== N-Acetylhistamine ==

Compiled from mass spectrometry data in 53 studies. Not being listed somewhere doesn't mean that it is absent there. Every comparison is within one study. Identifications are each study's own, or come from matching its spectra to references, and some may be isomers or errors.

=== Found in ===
feces (Homo sapiens); 7 studies
feces (Mus musculus); 7 studies
cecal contents (Mus musculus); 6 studies
urine (Homo sapiens); 4 studies
feces (microbial community with Homo sapiens); 3 studies
stool (Homo sapiens); 2 studies
cecum (Mus musculus); 2 studies
liver (Mus musculus); 2 studies
colon contents (Mus musculus); 2 studies
blood serum (Mus musculus); 2 studies
liver (Rattus norvegicus); 2 studies
right ventricle (Rattus norvegicus); 2 studies
blood plasma (Rattus norvegicus); 2 studies
feces (microbial community with Mus musculus); 2 studies
head (Drosophila melanogaster); 1 study
infant stool (Homo sapiens); 1 study
tibia (Homo sapiens); 1 study
jejunum lumen (Homo sapiens); 1 study
blood serum (Homo sapiens); 1 study
intestinal lumen (Homo sapiens); 1 study
duodenum content (Mus musculus); 1 study
feces (Mus musculus with Bacteroides acidifaciens); 1 study
feces (Mus musculus with Clostridia); 1 study
feces (Mus musculus with Escherichia coli); 1 study
cecal contents (Mus musculus with Clostridioides difficile); 1 study
cecum (Mus musculus with Escherichia coli); 1 study
cecum (Mus musculus with microbial community); 1 study
blood plasma (Mus musculus); 1 study
colon mucosa (Mus musculus); 1 study
stomach contents (Mus musculus); 1 study
proximal small intestine contents (Mus musculus); 1 study
mid small intestine contents (Mus musculus); 1 study
distal small intestine contents (Mus musculus); 1 study
kidney (Mus musculus); 1 study
rumen fluid (Ovis aries); 1 study
feces (Rattus norvegicus); 1 study
gastrocnemius muscle (Rattus norvegicus); 1 study
skeletal muscle (vastus lateralis) (Rattus norvegicus); 1 study
heart (Rattus norvegicus); 1 study
kidney (Rattus norvegicus); 1 study
adrenal gland (Rattus norvegicus); 1 study
colon (Rattus norvegicus); 1 study
spleen (Rattus norvegicus); 1 study
ovary (Rattus norvegicus); 1 study
lung (Rattus norvegicus); 1 study
small intestine (Rattus norvegicus); 1 study
brown adipose tissue (Rattus norvegicus); 1 study
white adipose tissue (Rattus norvegicus); 1 study
vena cava (Rattus norvegicus); 1 study
cultured cells (Veillonella parvula); 1 study
gut (microbial community with Mus musculus); 1 study
small intestine contents (microbial community with Mus musculus); 1 study
cecal contents (microbial community with Mus musculus); 1 study

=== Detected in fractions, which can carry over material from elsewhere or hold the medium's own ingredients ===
cultured cells, culture medium (Veillonella parvula); 1 study

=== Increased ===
24 h after C. difficile challenge vs before challenge — cecal content of cefoperazone-treated adult C57BL/6 mice — 1.8x (n=7)
restraint stress (collected 45 min later) vs naive — caecal contents of adult male colonized germ-free C57BL/6J mice — 4.1x (n=7)
fiber-rich vs fiber-free diet, both colonized with 14SM — cecal contents of BALB/c mice colonized with a 14-member synthetic human gut microbiota — 5.4x (n=4)
14SM colonization vs germ-free, both on fiber-rich diet — cecal contents of BALB/c mice colonized with a 14-member synthetic human gut microbiota vs cecal contents of germ-free BALB/c mice — quantified only in 14SM fiber-rich (n=4)
Clostridia consortium colonization vs germ-free — feces of germ-free C57BL/6 mice — 2.6x (n=4)
age 6 months vs birth — feces of infants and young children — 7.4x (n=40)
age 24 months vs birth — feces of infants and young children — 42x (n=40)
grain-based chow vs low-fiber purified diet, both with anti-PD-1 — feces of female C57BL/6J mice bearing subcutaneous tumors — 3.3x (n=6)
Altered Schaedler flora colonization vs germ-free — feces of adult male C57BL/6 mice — 210x (n=6)
specific pathogen free microbiota vs germ-free — feces of adult male C57BL/6 mice — 400x (n=6)
cecal ligation and puncture sepsis (24 h) vs sham, both given 12C-serine — kidney of adult mice — 73x (n=4)

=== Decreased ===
high-fat diet for 10 weeks vs chow diet, both in adult mice — blood plasma of male C57BL/6 mice — 7.1x (n=10)
low-fiber purified diet vs chow, both with anti-PD-1 — serum of female C57BL/6J mice bearing subcutaneous tumors — 3.2x (n=8)
streptomycin treatment vs untreated — cecal contents of adult C57BL/6 mice — quantified only in Cecum control (n=4)
high-fat diet (placebo water) vs chow diet — cecal contents of 129S1/SvImJ mice — 28x (n=4)
high-fat diet (placebo water) vs chow diet — cecal contents of 129S6/SvEvTac mice — 130x (n=4)
high-fat diet (placebo water) vs chow diet — cecal contents of C57BL/6J mice — 250x (n=3)
metronidazole vs placebo, both on high-fat diet — cecal contents of 129S1/SvImJ mice — 4.3x (n=4); this study has 3 more such comparisons
30 h after C. difficile challenge vs before challenge — cecal content of cefoperazone-treated adult C57BL/6 mice — 2.6x (n=7)
4 °C vs 22 °C ambient temperature for 7 days — cecal contents of mice — 1.5x (n=10)
amoxicillin vs vehicle — luminal contents of the cecum of C57BL/6 mice — 8.3x (n=6)
amoxicillin vs vehicle — luminal contents of the colon of C57BL/6 mice — 8.5x (n=5)
amoxicillin vs vehicle — luminal contents of the distal small intestine of C57BL/6 mice — 4.1x (n=6)
exclusive enteral nutrition diet vs omnivore diet — stool of healthy adult volunteers — 7x (n=10)
intermittent fasting vs ad libitum feeding, in wild-type mice — liver of adult mice — 5x (n=4)
streptomycin treatment vs untreated — lower small intestine contents of adult C57BL/6 mice — quantified only in SI control (n=4)
gallstone disease with Liver Qi Stagnation vs healthy — urine of adult humans — 2.6x (n=30)